Uncharacterized protein C1F7.10 (SPAC1F7.10) in Schizosaccharomyces pombe [Q09921]

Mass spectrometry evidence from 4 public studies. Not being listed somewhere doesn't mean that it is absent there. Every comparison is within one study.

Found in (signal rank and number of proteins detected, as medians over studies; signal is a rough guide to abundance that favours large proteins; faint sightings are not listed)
  cultured cells [no. 1500 of 2400 (2 studies, 830 to 2100)]

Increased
  phosphate-free medium for 8 h vs before starvation [Schizosaccharomyces pombe whole-cell lysates]: 3.7×
  phosphate-free medium for 12 h vs before starvation [Schizosaccharomyces pombe whole-cell lysates]: 3.9×
  phosphate-free medium for 24 h vs before starvation [Schizosaccharomyces pombe whole-cell lysates]: 3.7×
  phosphate starvation for 12 h vs phosphate-replete medium [culture medium of Schizosaccharomyces pombe cells grown in defined synthetic medium for 12 h]: 6.5× (n=3)